Title: Uncharacterized protein (OPA3) in Gallus gallus

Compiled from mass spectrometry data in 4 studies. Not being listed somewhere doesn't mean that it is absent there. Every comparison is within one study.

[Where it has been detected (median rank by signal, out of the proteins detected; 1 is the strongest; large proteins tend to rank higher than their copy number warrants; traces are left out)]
• liver  #1300 of 5300 (1 study)
• chondrogenic micromass culture  #2200 of 5900 (1 study)
• DT40 cells  #3200 of 6100 (1 study)
• brain  #4000 of 6300 (1 study)

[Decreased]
• chondrogenic micromass cultures from chicken embryonic limb bud chondroprogenitor cells | day 15 vs day 1 of chondrogenic culture | 2.1× (n=3)
• chondrogenic micromass cultures from chicken embryonic limb bud chondroprogenitor cells | day 6 vs day 1 of chondrogenic culture | 2.8× (n=3)